Title: Asp-Lys

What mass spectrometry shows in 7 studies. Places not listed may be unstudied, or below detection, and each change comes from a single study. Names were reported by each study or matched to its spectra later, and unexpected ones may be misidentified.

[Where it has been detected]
A549 cells (Homo sapiens)  2 studies
liver (Homo sapiens)  1 study
jejunum lumen (Homo sapiens)  1 study
A549 cells (Homo sapiens with Rickettsia parkeri)  1 study
urine (Homo sapiens)  1 study
red blood cells (Homo sapiens)  1 study
red blood cells (Homo sapiens with Babesia divergens)  1 study
cecal contents (Mus musculus)  1 study
cecal contents (Mus musculus with Eggerthella lenta)  1 study
large intestine contents (Mus musculus)  1 study
large intestine contents (Mus musculus with Eggerthella lenta)  1 study
small intestine contents (Mus musculus)  1 study
small intestine contents (Mus musculus with Eggerthella lenta)  1 study
blood serum (Mus musculus)  1 study

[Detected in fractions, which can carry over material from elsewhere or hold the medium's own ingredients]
erythrocyte culture medium, culture medium (Homo sapiens)  1 study
erythrocyte culture medium, culture medium (Homo sapiens with Babesia divergens)  1 study

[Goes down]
A-485 vs DMSO, both with doxycycline, in human A549 lung cancer cells with doxycycline-inducible NRF2 shRNA and luciferase control: 1.5-fold (n=4)